Title: Rattus norvegicus Tetratricopeptide repeat protein 39C (Ttc39c)

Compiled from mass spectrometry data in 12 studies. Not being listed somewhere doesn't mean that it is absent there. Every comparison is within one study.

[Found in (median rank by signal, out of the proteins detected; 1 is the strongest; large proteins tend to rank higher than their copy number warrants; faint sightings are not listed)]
- INS-1 832/13 cells	no. 1500 of 3200 (1 study)
- heart	no. 2900 of 5500 (2 studies, 2200 to 3500)
- liver	no. 3200 of 4600 (3 studies, 2500 to 3700)
- spinal cord	no. 3700 of 6000 (2 studies, 2800 to 4500)
- neurointermediate lobe of pituitary	no. 4100 of 7300 (2 studies, 3900 to 4300)
- cultured neuronal cells	no. 4200 of 6300 (1 study)
- INS-1E cells	no. 5400 of 10000 (1 study)

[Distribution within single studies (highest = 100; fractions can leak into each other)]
- fractions of INS-1E cells: cytoplasm 100, whole 36, nucleus 6, membranes 3

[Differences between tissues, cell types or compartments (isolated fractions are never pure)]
- Rattus norvegicus INS-1E cells | cytoplasm vs total lysate | 2.1x higher (n=3)
- Rattus norvegicus INS-1E cells | membrane fraction vs total lysate | 14x lower (n=3)